Title: Protein content of adult mouse liver (C57BL/6N, males and females combined) (rows 1–205 of 1230)

Livers were taken from adult C57BL/6N mice of both sexes, and their proteins were extracted and digested. Peptides from each animal were labelled with distinct isobaric tags and analysed together in one multiplexed run. The values describe the pooled liver proteome of all animals.

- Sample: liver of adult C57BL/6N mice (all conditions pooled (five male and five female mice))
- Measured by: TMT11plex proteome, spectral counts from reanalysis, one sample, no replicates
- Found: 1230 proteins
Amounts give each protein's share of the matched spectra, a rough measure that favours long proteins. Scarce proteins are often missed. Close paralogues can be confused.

- Cps1 Carbamoyl-phosphate synthase [ammonia], mitochondrial [Q8C196]  17000 ppm
- Fasn Fatty acid synthase [P19096]  7700 ppm
- Aldh1l1 Cytosolic 10-formyltetrahydrofolate dehydrogenase [Q8R0Y6]  7500 ppm
- Alb Albumin [P07724]  5600 ppm
- Ass1 Argininosuccinate synthase [P16460]  5500 ppm
- Atp5f1b ATP synthase F(1) complex catalytic subunit beta, mitochondrial [P56480]  4600 ppm
- Pc Pyruvate carboxylase, mitochondrial [Q05920]  4300 ppm
- Aldh2 Aldehyde dehydrogenase, mitochondrial [P47738]  4300 ppm
- Bhmt Betaine--homocysteine S-methyltransferase 1 [O35490]  4300 ppm
- Cat Catalase [P24270]  4100 ppm
- Hspd1 60 kDa heat shock protein, mitochondrial [P63038]  4000 ppm
- Ahcy Adenosylhomocysteinase [P50247]  3900 ppm
- Sardh Sarcosine dehydrogenase, mitochondrial [Q99LB7]  3800 ppm
- Gstm1 Glutathione S-transferase Mu 1 [P10649]  3600 ppm
- Eef1a1 Elongation factor 1-alpha 1 [P10126]  3500 ppm
- Glud1 Glutamate dehydrogenase 1, mitochondrial [P26443]  3400 ppm
- P4hb Protein disulfide-isomerase [P09103]  3400 ppm
- Hadha Trifunctional enzyme subunit alpha, mitochondrial [Q8BMS1]  3400 ppm
- Gapdh Glyceraldehyde-3-phosphate dehydrogenase [P16858]  3400 ppm
- Atp5f1a ATP synthase F(1) complex subunit alpha, mitochondrial [Q03265]  3400 ppm
- Dmgdh Dimethylglycine dehydrogenase, mitochondrial [Q9DBT9]  3400 ppm
- Aldob Fructose-bisphosphate aldolase B [Q91Y97]  3400 ppm
- Ca3 Carbonic anhydrase 3 [P16015]  3300 ppm
- Acaa2 3-ketoacyl-CoA thiolase, mitochondrial [Q8BWT1]  3300 ppm
- Fbp1 Fructose-1,6-bisphosphatase 1 [Q9QXD6]  3200 ppm
- Eef2 Elongation factor 2 [P58252]  3200 ppm
- Hsp90ab1 Heat shock protein HSP 90-beta [P11499]  3200 ppm
- Hspa9 Stress-70 protein, mitochondrial [P38647]  3200 ppm
- Actb Actin, cytoplasmic 1 [P60710]  3100 ppm
- Acox1 Peroxisomal acyl-coenzyme A oxidase 1 [Q9R0H0]  3100 ppm
- Aldh1a1 Aldehyde dehydrogenase 1A1 [P24549]  3100 ppm
- Hspa5 Endoplasmic reticulum chaperone BiP [P20029]  3000 ppm
- Hsp90b1 Endoplasmin [P08113]  3000 ppm
- Acsl1 Long-chain-fatty-acid--CoA ligase 1 [P41216]  3000 ppm
- Adh1 Alcohol dehydrogenase 1 [P00329]  2900 ppm
- Vcp Transitional endoplasmic reticulum ATPase [Q01853]  2900 ppm
- Pygl Glycogen phosphorylase, liver form [Q9ET01]  2900 ppm
- Cyp2c29 Cytochrome P450 2C29 [Q64458]  2900 ppm
- Arg1 Arginase-1 [Q61176]  2900 ppm
- Mthfd1 C-1-tetrahydrofolate synthase, cytoplasmic [Q922D8]  2800 ppm
- Cltc Clathrin heavy chain 1 [Q68FD5]  2800 ppm
- Selenbp1 Methanethiol oxidase [P17563]  2800 ppm
- Scp2 Sterol carrier protein 2 [P32020]  2800 ppm
- Hspa8 Heat shock cognate 71 kDa protein [P63017]  2700 ppm
- Ephx2 Bifunctional epoxide hydrolase 2 [P34914]  2700 ppm
- Ces1d Carboxylesterase 1D [Q8VCT4]  2700 ppm
- Got2 Aspartate aminotransferase, mitochondrial [P05202]  2700 ppm
- Aco1 Cytoplasmic aconitate hydratase [P28271]  2700 ppm
- Akr1c6 Estradiol 17 beta-dehydrogenase 5 [P70694]  2700 ppm
- Ehhadh Peroxisomal bifunctional enzyme [Q9DBM2]  2600 ppm
- Asl Argininosuccinate lyase [Q91YI0]  2600 ppm
- Hmgcs2 Hydroxymethylglutaryl-CoA synthase, mitochondrial [P54869]  2600 ppm
- Idh1 Isocitrate dehydrogenase [NADP] cytoplasmic [O88844]  2600 ppm
- Tkt Transketolase [P40142]  2600 ppm
- Tkfc Triokinase/FMN cyclase [Q8VC30]  2600 ppm
- Acly ATP-citrate synthase [Q91V92]  2600 ppm
- Uroc1 Urocanate hydratase [Q8VC12]  2600 ppm
- Aco2 Aconitate hydratase, mitochondrial [Q99KI0]  2600 ppm
- Aass Alpha-aminoadipic semialdehyde synthase, mitochondrial [Q99K67]  2500 ppm
- Rrbp1 Ribosome-binding protein 1 [Q99PL5]  2500 ppm
- Anxa6 Annexin A6 [P14824]  2400 ppm
- Fah Fumarylacetoacetase [P35505]  2400 ppm
- Pah Phenylalanine-4-hydroxylase [P16331]  2400 ppm
- Hal Histidine ammonia-lyase [P35492]  2400 ppm
- Por NADPH--cytochrome P450 reductase [P37040]  2400 ppm
- Slc27a2 Long-chain fatty acid transport protein 2 [O35488]  2400 ppm
- Aldh6a1 Methylmalonate-semialdehyde/malonate-semialdehyde dehydrogenase [acylating], mitochondrial [Q9EQ20]  2300 ppm
- Otc Ornithine transcarbamylase, mitochondrial [P11725]  2300 ppm
- Tf Serotransferrin [Q921I1]  2300 ppm
- Pgk1 Phosphoglycerate kinase 1 [P09411]  2300 ppm
- Slc25a5 ADP/ATP translocase 2 [P51881]  2300 ppm
- Mttp Microsomal triglyceride transfer protein large subunit [O08601]  2300 ppm
- Hpd 4-hydroxyphenylpyruvate dioxygenase [P49429]  2300 ppm
- Etfa Electron transfer flavoprotein subunit alpha, mitochondrial [Q99LC5]  2300 ppm
- Pdia3 Protein disulfide-isomerase A3 [P27773]  2300 ppm
- Rgn Regucalcin [Q64374]  2200 ppm
- Acat1 Acetyl-CoA acetyltransferase, mitochondrial [Q8QZT1]  2200 ppm
- Ftcd Formimidoyltransferase-cyclodeaminase [Q91XD4]  2200 ppm
- Sord Sorbitol dehydrogenase [Q64442]  2200 ppm
- Cryaa Alpha-crystallin A chain [P24622]  2200 ppm
- Sdha Succinate dehydrogenase [ubiquinone] flavoprotein subunit, mitochondrial [Q8K2B3]  2200 ppm
- Ldha L-lactate dehydrogenase A chain [P06151]  2200 ppm
- Sec14l2 SEC14-like protein 2 [Q99J08]  2200 ppm
- Hbb-bs Beta-globin [A8DUK4]  2200 ppm
- Aldh4a1 Delta-1-pyrroline-5-carboxylate dehydrogenase, mitochondrial [Q8CHT0]  2100 ppm
- Acaa1b 3-ketoacyl-CoA thiolase B, peroxisomal [Q8VCH0]  2100 ppm
- Tubb4b Tubulin beta-4B chain [P68372]  2100 ppm
- Hgd Homogentisate 1,2-dioxygenase [O09173]  2100 ppm
- Calr Calreticulin [P14211]  2100 ppm
- Slc27a5 Long-chain fatty acid transport protein 5 [Q4LDG0]  2100 ppm
- Hadh Hydroxyacyl-coenzyme A dehydrogenase, mitochondrial [Q61425]  2100 ppm
- Ugt2b5 glucuronosyltransferase [Q3UWB9]  2100 ppm
- Mdh2 Malate dehydrogenase, mitochondrial [P08249]  2000 ppm
- Atp1a1 Sodium/potassium-transporting ATPase subunit alpha-1 [Q8VDN2]  2000 ppm
- Lap3 Cytosol aminopeptidase [Q9CPY7]  2000 ppm
- Hadhb Trifunctional enzyme subunit beta, mitochondrial [Q99JY0]  2000 ppm
- Abat 4-aminobutyrate aminotransferase, mitochondrial [P61922]  2000 ppm
- Pgm1 Phosphoglucomutase-1 [Q9D0F9]  2000 ppm
- Me1 NADP-dependent malic enzyme [P06801]  2000 ppm
- Hacl1 2-hydroxyacyl-CoA lyase 1 [Q9QXE0]  2000 ppm
- Glul Glutamine synthetase [P15105]  2000 ppm
- Ces2a Pyrethroid hydrolase Ces2a [Q8QZR3]  2000 ppm
- Slc25a13 Electrogenic aspartate/glutamate antiporter SLC25A13, mitochondrial [Q9QXX4]  1900 ppm
- Cyp2d26 Cytochrome P450 2D26 [Q8CIM7]  1900 ppm
- Eno1 Alpha-enolase [P17182]  1900 ppm
- Aldh7a1 Alpha-aminoadipic semialdehyde dehydrogenase [Q9DBF1]  1900 ppm
- Agl Glycogen debranching enzyme [F8VPN4]  1900 ppm
- Cyp3a11 Cytochrome P450 3A11 [Q64459]  1900 ppm
- Acsf2 Medium-chain acyl-CoA ligase ACSF2, mitochondrial [Q8VCW8]  1900 ppm
- Fabp1 Fatty acid-binding protein, liver [P12710]  1900 ppm
- Ugp2 UTP--glucose-1-phosphate uridylyltransferase [Q91ZJ5]  1900 ppm
- Snd1 Staphylococcal nuclease domain-containing protein 1 [Q78PY7]  1900 ppm
- Got1 Aspartate aminotransferase, cytoplasmic [P05201]  1800 ppm
- Prdx6 Peroxiredoxin-6 [O08709]  1800 ppm
- Fmo5 Flavin-containing monooxygenase 5 [P97872]  1800 ppm
- Gstp1 Glutathione S-transferase P 1 [P19157]  1800 ppm
- Pck1 Phosphoenolpyruvate carboxykinase, cytosolic [GTP] [Q9Z2V4]  1800 ppm
- Gnmt Glycine N-methyltransferase [Q9QXF8]  1800 ppm
- Tln1 Talin-1 [P26039]  1800 ppm
- Mat1a S-adenosylmethionine synthase isoform type-1 [Q91X83]  1800 ppm
- Pklr Pyruvate kinase PKLR [P53657]  1800 ppm
- Aldh9a1 4-trimethylaminobutyraldehyde dehydrogenase [Q9JLJ2]  1800 ppm
- Etfdh Electron transfer flavoprotein-ubiquinone oxidoreductase, mitochondrial [Q921G7]  1800 ppm
- Prdx1 Peroxiredoxin-1 [P35700]  1800 ppm
- Myh9 Myosin-9 [Q8VDD5]  1800 ppm
- Gpd1 Glycerol-3-phosphate dehydrogenase [NAD(+)], cytoplasmic [P13707]  1800 ppm
- Acsm1 Acyl-coenzyme A synthetase ACSM1, mitochondrial [Q91VA0]  1800 ppm
- Cyp2f2 Cytochrome P450 2F2 [P33267]  1700 ppm
- Dpyd Dihydropyrimidine dehydrogenase [NADP(+)] [Q8CHR6]  1700 ppm
- Hsd17b4 Peroxisomal multifunctional enzyme type 2 [P51660]  1700 ppm
- Mup11 Major urinary protein 11 [P04938]  1700 ppm
- C3 Complement C3 [P01027]  1700 ppm
- Aldh8a1 2-aminomuconic semialdehyde dehydrogenase [Q8BH00]  1700 ppm
- Ces1f Carboxylesterase 1F [Q91WU0]  1700 ppm
- Cyp2a12 Cytochrome P450 2A12 [P56593]  1700 ppm
- Cyp2c50 Cytochrome P450 2C50 [Q91X77]  1700 ppm
- Tuba1b Tubulin alpha-1B chain [P05213]  1700 ppm
- Hba-a1 Alpha globin 1 [Q91VB8]  1700 ppm
- Pcca Propionyl-CoA carboxylase alpha chain, mitochondrial [Q91ZA3]  1700 ppm
- Acsl5 Long-chain-fatty-acid--CoA ligase 5 [Q8JZR0]  1700 ppm
- Suclg2 Succinate--CoA ligase [GDP-forming] subunit beta, mitochondrial [Q9Z2I8]  1700 ppm
- Adh5 Alcohol dehydrogenase class-3 [P28474]  1700 ppm
- Iqgap2 Ras GTPase-activating-like protein IQGAP2 [Q3UQ44]  1700 ppm
- Ogdh 2-oxoglutarate dehydrogenase complex component E1 [Q60597]  1600 ppm
- Shmt2 Serine hydroxymethyltransferase, mitochondrial [Q9CZN7]  1600 ppm
- Mdh1 Malate dehydrogenase, cytoplasmic [P14152]  1600 ppm
- Fh Fumarate hydratase, mitochondrial [P97807]  1600 ppm
- Acadvl Very long-chain specific acyl-CoA dehydrogenase, mitochondrial [P50544]  1600 ppm
- Aox3 Aldehyde oxidase 3 [G3X982]  1600 ppm
- Aldh1b1 Aldehyde dehydrogenase X, mitochondrial [Q9CZS1]  1600 ppm
- Hsp90aa1 Heat shock protein HSP 90-alpha [P07901]  1600 ppm
- Ephx1 Epoxide hydrolase 1 [Q9D379]  1600 ppm
- Hdlbp Vigilin [Q8VDJ3]  1600 ppm
- Acadm Medium-chain specific acyl-CoA dehydrogenase, mitochondrial [P45952]  1600 ppm
- Rdh7 Retinol dehydrogenase 7 [O88451]  1600 ppm
- Ugdh UDP-glucose 6-dehydrogenase [O70475]  1500 ppm
- Ces3a Carboxylesterase 3A [Q63880]  1500 ppm
- Mmut Methylmalonyl-CoA mutase, mitochondrial [P16332]  1500 ppm
- Hsd11b1 11-beta-hydroxysteroid dehydrogenase 1 [P50172]  1500 ppm
- Cct2 T-complex protein 1 subunit beta [P80314]  1500 ppm
- Uba1 Ubiquitin-like modifier-activating enzyme 1 [Q02053]  1500 ppm
- Q9R1S5 Sulfotransferase  1500 ppm
- Cth Cystathionine gamma-lyase [Q8VCN5]  1500 ppm
- Tst Thiosulfate sulfurtransferase [P52196]  1500 ppm
- Gpi Glucose-6-phosphate isomerase [P06745]  1500 ppm
- Oat Ornithine aminotransferase, mitochondrial [P29758]  1500 ppm
- Acadl Long-chain specific acyl-CoA dehydrogenase, mitochondrial [P51174]  1500 ppm
- Phb1 Prohibitin 1 [P67778]  1500 ppm
- Akr1a1 Aldo-keto reductase family 1 member A1 [Q9JII6]  1500 ppm
- Tpi1 Triosephosphate isomerase [P17751]  1400 ppm
- Uqcrc2 Cytochrome b-c1 complex subunit 2, mitochondrial [Q9DB77]  1400 ppm
- Pccb Propionyl-CoA carboxylase beta chain, mitochondrial [Q99MN9]  1400 ppm
- Lonp1 Lon protease homolog, mitochondrial [Q8CGK3]  1400 ppm
- Idh2 Isocitrate dehydrogenase [NADP], mitochondrial [P54071]  1400 ppm
- Pdia4 Protein disulfide-isomerase A4 [P08003]  1400 ppm
- Cpt2 Carnitine O-palmitoyltransferase 2, mitochondrial [P52825]  1400 ppm
- Haao 3-hydroxyanthranilate 3,4-dioxygenase [Q78JT3]  1400 ppm
- Rpn1 Dolichyl-diphosphooligosaccharide--protein glycosyltransferase subunit 1 [Q91YQ5]  1400 ppm
- Aifm1 Apoptosis-inducing factor 1, mitochondrial [Q9Z0X1]  1400 ppm
- Gstz1 Maleylacetoacetate isomerase [Q9WVL0]  1400 ppm
- Ganab Neutral alpha-glucosidase AB [Q8BHN3]  1400 ppm
- Gpt Alanine aminotransferase 1 [Q8QZR5]  1400 ppm
- Glyat Glycine N-acyltransferase [Q91XE0]  1400 ppm
- Gsta3 Glutathione S-transferase A3 [P30115]  1400 ppm
- Sod1 Superoxide dismutase [Cu-Zn] [P08228]  1400 ppm
- Gls2 Glutaminase liver isoform, mitochondrial [Q571F8]  1400 ppm
- Eif3a Eukaryotic translation initiation factor 3 subunit A [P23116]  1400 ppm
- Adk Adenosine kinase [P55264]  1400 ppm
- Ppia Peptidyl-prolyl cis-trans isomerase A [P17742]  1400 ppm
- Sucla2 Succinate--CoA ligase [ADP-forming] subunit beta, mitochondrial [Q9Z2I9]  1400 ppm
- Cct5 T-complex protein 1 subunit epsilon [P80316]  1400 ppm
- Etfb Electron transfer flavoprotein subunit beta [Q9DCW4]  1300 ppm
- Anxa5 Annexin A5 [P48036]  1300 ppm
- Cyp2e1 Cytochrome P450 2E1 [Q05421]  1300 ppm
- Akr1d1 Aldo-keto reductase family 1 member D1 [Q8VCX1]  1300 ppm
- Acads Short-chain specific acyl-CoA dehydrogenase, mitochondrial [Q07417]  1300 ppm
- Prodh Proline dehydrogenase 1, mitochondrial [Q9WU79]  1300 ppm
- Ces1 Liver carboxylesterase 1 [Q8VCC2]  1300 ppm
- Akr1c14 3-alpha-hydroxysteroid dehydrogenase type 1 [Q91WT7]  1300 ppm
- Rpl7 Large ribosomal subunit protein uL30 [P14148]  1300 ppm
- Dpys Dihydropyrimidinase [Q9EQF5]  1300 ppm
- Uox Uricase [P25688]  1300 ppm
- Tars1 Threonine--tRNA ligase 1, cytoplasmic [Q9D0R2]  1300 ppm
- Khk Ketohexokinase [P97328]  1300 ppm
- Shmt1 Serine hydroxymethyltransferase, cytosolic [P50431]  1300 ppm

Carbamoyl-phosphate synthase 1, the entry enzyme of the urea cycle, is the top protein, and argininosuccinate synthase, argininosuccinate lyase and arginase-1 rank high as well. Enzymes of methyl-group and one-carbon metabolism (Bhmt, Ahcy, Sardh, Dmgdh, Aldh1l1) are prominent, as are fatty acid synthase and the cytochrome P450 Cyp2c29, in line with hepatocyte function.